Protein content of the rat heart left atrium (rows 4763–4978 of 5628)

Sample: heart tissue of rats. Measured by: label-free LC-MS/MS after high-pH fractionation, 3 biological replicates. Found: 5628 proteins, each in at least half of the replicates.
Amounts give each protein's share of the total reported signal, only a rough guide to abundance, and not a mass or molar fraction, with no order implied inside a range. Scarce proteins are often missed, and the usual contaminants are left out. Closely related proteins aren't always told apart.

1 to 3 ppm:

| Gene name | Protein |
| --- | --- |
| Aasdhppt | aminoadipate-semialdehyde dehydrogenase-phosphopantetheinyl transferase |
| Abcg3l1 | ATP-binding cassette, subfamily G (WHITE), member 3-like 1 |
| Abhd1 | Protein ABHD1 |
| Acot8 | acyl-CoA thioesterase 8 |
| Acsl4 | Long-chain-fatty-acid--CoA ligase 4 |
| Acsl5 | acyl-CoA synthetase long-chain family member 5 |
| Adamts1 | ADAM metallopeptidase with thrombospondin type 1 motif, 1 |
| Adgrf5 | Adhesion G protein-coupled receptor F5 |
| Aida | axin interactor, dorsalization associated |
| Akap11 | A kinase (PRKA) anchor protein 11 |
| Akap8 | A-kinase anchor protein 8 |
| Angel2 | angel homolog 2 (Drosophila) |
| Ankle2 | ankyrin repeat and LEM domain containing 2 |
| Ankrd44 | ankyrin repeat domain 44 |
| Apba3 | Amyloid-beta A4 precursor protein-binding family A member 3 |
| Apoc4 | Apolipoprotein C-IV |
| Arhgap44 | Rho GTPase-activating protein 44 |
| Arl5a | ADP-ribosylation factor-like protein 5A |
| Armc6 | armadillo repeat containing 6 |
| Arsa | arylsulfatase A |
| Art1 | ADP-ribosyltransferase 1 |
| Ascc2 | activating signal cointegrator 1 complex subunit 2 |
| Baz1b | bromodomain adjacent to zinc finger domain, 1B |
| Bid | BH3-interacting domain death agonist |
| Bin3 | Bridging integrator 3 |
| Bod1l1 | biorientation of chromosomes in cell division 1-like 1 |
| Bst1 | ADP-ribosyl cyclase/cyclic ADP-ribose hydrolase 2 |
| Btbd1 | BTB (POZ) domain containing 1 |
| Btd | biotinidase |
| C1qtnf9 | C1q and tumor necrosis factor related protein 9 |
| C2cd5 | C2 calcium-dependent domain containing 5 |
| Casp3 | Caspase-3 |
| Casp9 | caspase 9, apoptosis-related cysteine peptidase |
| Casz1 | castor zinc finger 1 |
| Cc2d1a | coiled-coil and C2 domain containing 1A |
| Ccdc12 | coiled-coil domain containing 12 |
| Ccdc167 | coiled-coil domain containing 167 |
| Ccdc6 | coiled-coil domain containing 6 |
| Cd82 | Cd82 molecule |
| Cdc42ep4 | CDC42 effector protein (Rho GTPase binding) 4 |
| Cend1 | cell cycle exit and neuronal differentiation 1 |
| Chmp2b | charged multivesicular body protein 2B |
| Cnn1 | calponin 1, basic, smooth muscle |
| Coq4 | coenzyme Q4 |
| Cox10 | similar to COX10 homolog, cytochrome c oxidase assembly protein, heme A: farnesyltransferase |
| Cpne2 | copine II |
| Ctps2 | CTP synthase 2 |
| Cul9 | cullin 9 |
| Cutc | cutC copper transporter |
| Dap | death-associated protein |
| Dbr1 | debranching RNA lariats 1 |
| Ddo | D-aspartate oxidase |
| Defa7 | defensin NP-4 precursor |
| Dgkh | diacylglycerol kinase, eta |
| Dido1 | death inducer-obliterator 1 |
| Dnajc1 | DnaJ (Hsp40) homolog, subfamily C, member 1 |
| Dnajc28 | DnaJ (Hsp40) homolog, subfamily C, member 28 |
| Dnase1l1 | deoxyribonuclease 1-like 1 |
| Dnmbp | dynamin binding protein |
| Dtd2 | D-tyrosyl-tRNA deacylase 2 |
| Echdc3 | enoyl CoA hydratase domain containing 3 |
| Edc3 | enhancer of mRNA decapping 3 |
| Efemp2 | EGF-containing fibulin-like extracellular matrix protein 2 |
| Eif3k | eukaryotic translation initiation factor 3, subunit K |
| Emc10 | ER membrane protein complex subunit 10 |
| Eml4 | echinoderm microtubule associated protein like 4 |
| ENSRNOG00000010407 | peroxisomal biogenesis factor 5 |
| ENSRNOG00000040303 | CCAAT/enhancer binding protein (C/EBP), zeta, opposite strand |
| ENSRNOG00000042788 | protein prune homolog 2-like |
| ENSRNOG00000046127 | protein disulfide-isomerase A5-like |
| ENSRNOG00000046146 | uncharacterized LOC100909715 |
| ENSRNOG00000051317 | MORF4 family-associated protein 1 |
| F8a1 | coagulation factor VIII-associated 1 |
| Fam174b | family with sequence similarity 174, member B |
| Fam20b | family with sequence similarity 20, member B |
| Fer | fer (fps/fes related) tyrosine kinase |
| Fhod1 | formin homology 2 domain containing 1 |
| Fkbp11 | FK506 binding protein 11 |
| Fut8 | fucosyltransferase 8 (alpha (1,6) fucosyltransferase) |
| Gigyf2 | GRB10 interacting GYF protein 2 |
| Glyctk | Glycerate kinase |
| Golt1b | golgi transport 1B |
| Gpsm1 | G-protein signaling modulator 1 |
| Gstt1 | Glutathione S-transferase theta-1 |
| Gtf2f1 | General transcription factor IIF subunit 1 |
| Gtpbp6 | GTP binding protein 6 (putative) |
| Gtpbp8 | GTP-binding protein 8 |
| Hat1 | Histone acetyltransferase type B catalytic subunit |
| Hikeshi | Protein Hikeshi |
| Icam1 | intercellular adhesion molecule 1 |
| Il33 | Interleukin-33 |
| Inpp5f | inositol polyphosphate-5-phosphatase F |
| Ints3 | integrator complex subunit 3 |
| Irgm | Immunity-related GTPase family M protein |
| Itch | itchy E3 ubiquitin protein ligase |
| Jchain | Immunoglobulin joining chain |
| Jph1 | junctophilin 1 |
| Kcnj11 | ATP-sensitive inward rectifier potassium channel 11 |
| Klhl9 | kelch-like family member 9 |
| Lcp2 | lymphocyte cytosolic protein 2 |
| Leo1 | RNA polymerase-associated protein LEO1 |
| Lix1l | LIX1-like protein |
| Llgl1 | lethal giant larvae homolog 1 (Drosophila) |
| Lmtk2 | lemur tyrosine kinase 2 |
| LOC691083 | hypothetical protein LOC691083 |
| Lrrc8c | leucine rich repeat containing 8 family, member C |
| Lsg1 | Large subunit GTPase 1 homolog |
| Ltn1 | listerin E3 ubiquitin protein ligase 1 |
| Man1a2 | mannosidase, alpha, class 1A, member 2 |
| Manba | mannosidase, beta A, lysosomal |
| Mbnl2 | Muscleblind-like protein 2 |
| MGC94199 | similar to RIKEN cDNA 2610301B20 |
| Mlkl | mixed lineage kinase domain-like |
| Mlst8 | MTOR associated protein, LST8 homolog (S. cerevisiae) |
| Mrpl51 | mitochondrial ribosomal protein L51 |
| Mrps12 | mitochondrial ribosomal protein S12 |
| Mrps28 | mitochondrial ribosomal protein S28 |
| Mthfs | 5,10-methenyltetrahydrofolate synthetase (5-formyltetrahydrofolate cyclo-ligase) |
| Mtmr3 | Phosphatidylinositol-3,5-bisphosphate 3-phosphatase MTMR3 |
| Mxra7 | matrix-remodelling associated 7 |
| Mycbp2 | MYC binding protein 2, E3 ubiquitin protein ligase |
| Myct1 | myc target 1 |
| Myh11 | myosin, heavy chain 11, smooth muscle |
| Naa11 | N-alpha-acetyltransferase 11 |
| Nelfa | negative elongation factor complex member A |
| Neurl2 | neuralized E3 ubiquitin protein ligase 2 |
| Nmd3 | NMD3 ribosome export adaptor |
| Npc1 | Niemann-Pick disease, type C1 |
| Nrf1 | nuclear respiratory factor 1 |
| Ntn1 | netrin 1 |
| Numb | numb gene homolog (Drosophila) |
| Pacs2 | phosphofurin acidic cluster sorting protein 2 |
| Pank2 | pantothenate kinase 2 |
| Parl | presenilin associated, rhomboid-like |
| Pdcd2l | programmed cell death 2-like |
| Pdcl | Phosducin-like protein |
| Pdgfra | platelet derived growth factor receptor, alpha polypeptide |
| Pdss2 | All trans-polyprenyl-diphosphate synthase PDSS2 |
| Pex16 | peroxisomal biogenesis factor 16 |
| Phf2 | PHD finger protein 2 |
| Pi16 | peptidase inhibitor 16 |
| Plcl1 | phospholipase C-like 1 |
| Plekha1 | pleckstrin homology domain containing, family A (phosphoinositide binding specific) member 1 |
| Plxna1 | plexin A1 |
| Pole3 | DNA polymerase epsilon subunit 3 |
| Polr2j | polymerase (RNA) II (DNA directed) polypeptide J |
| Polrmt | polymerase (RNA) mitochondrial (DNA directed) |
| Ppie | peptidylprolyl isomerase E (cyclophilin E) |
| Pqbp1 | polyglutamine binding protein 1 |
| Prmt9 | protein arginine methyltransferase 10 (putative) |
| Proc | protein C |
| Pum1 | pumilio RNA-binding family member 1 |
| Rab27a | RAB27A, member RAS oncogene family |
| Ralgapa1 | Ral GTPase-activating protein subunit alpha-1 |
| Rbm22 | Pre-mRNA-splicing factor RBM22 |
| Rcc1l | Williams-Beuren syndrome chromosome region 16 |
| Reep3 | receptor accessory protein 3 |
| Rgcc | Regulator of cell cycle RGCC |
| RGD1307158 | RIKEN cDNA A630007B06 gene |
| RGD1563084 | TBC1 domain family, member 8B (with GRAM domain) |
| Rgn | Regucalcin |
| Rmnd5a | required for meiotic nuclear division 5 homolog A (S. cerevisiae) |
| Rnpepl1 | arginyl aminopeptidase (aminopeptidase B)-like 1 |
| Rogdi | Protein rogdi homolog |
| RT1-Da | RT1 class II, locus Da |
| Sash1 | SAM and SH3 domain containing 1 |
| Sbf2 | SET binding factor 2 |
| Scaf8 | SR-related CTD-associated factor 8 |
| Scrn1 | Secernin-1 |
| Selenot | Thioredoxin reductase-like selenoprotein T |
| Selp | selectin P |
| Serpinb8 | serpin peptidase inhibitor, clade B (ovalbumin), member 8 |
| Sestd1 | SEC14 and spectrin domains 1 |
| Shc1 | SHC (Src homology 2 domain containing) transforming protein 1 |
| Slc25a21 | solute carrier family 25 (mitochondrial oxoadipate carrier), member 21 |
| Slc25a36 | solute carrier family 25 (pyrimidine nucleotide carrier ), member 36-like 1 |
| Slc25a45 | solute carrier family 25, member 45 |
| Slc4a1ap | solute carrier family 4 (anion exchanger), member 1, adaptor protein |
| Slc7a5 | Large neutral amino acids transporter small subunit 1 |
| Snrpc | U1 small nuclear ribonucleoprotein C |
| Ssrp1 | structure specific recognition protein 1 |
| Stx16 | syntaxin 16 |
| Stxbp5 | Syntaxin-binding protein 5 |
| Swi5 | SWI5 recombination repair homolog (yeast) |
| Syk | spleen tyrosine kinase |
| Taf9b | TAF9B RNA polymerase II, TATA box binding protein (TBP)-associated factor |
| Tbc1d2b | TBC1 domain family, member 2B |
| Tcaf2 | protein FAM115C-like |
| Tdrd7 | tudor domain containing 7 |
| Tex10 | testis expressed 10 |
| Tfeb | transcription factor EB |
| Tha1 | similar to threonine aldolase 1 |
| Thoc1 | THO complex 1 |
| Timm17a | translocase of inner mitochondrial membrane 17 homolog A (yeast) |
| Tmed8 | transmembrane emp24 domain containing 8 |
| Tmem115 | transmembrane protein 115 |
| Tmem126b | Complex I assembly factor TMEM126B, mitochondrial |
| Tmem223 | transmembrane protein 223 |
| Trafd1 | TRAF type zinc finger domain containing 1 |
| Trappc2 | trafficking protein particle complex 2 |
| Tsc22d3 | TSC22 domain family, member 3 |
| Tspan6 | tetraspanin 6 |
| Tubgcp3 | tubulin, gamma complex associated protein 3 |
| Txnl4a | thioredoxin-like 4 |
| Uprt | uracil phosphoribosyltransferase (FUR1) homolog (S. cerevisiae) |
| Urgcp | upregulator of cell proliferation |
| Vkorc1l1 | vitamin K epoxide reductase complex, subunit 1-like 1 |
| Vrk1 | vaccinia related kinase 1 |
| Wash | WAS protein family homolog |
| Wdr41 | WD repeat domain 41 |
| Xpo4 | exportin 4 |
| Xpot | exportin, tRNA |
| Zc3h13 | zinc finger CCCH type containing 13 |
| Zc3h4 | zinc finger CCCH-type containing 4 |
| Zfp37 | zinc finger protein 37 |
| Znf22 | Zinc finger protein 22 |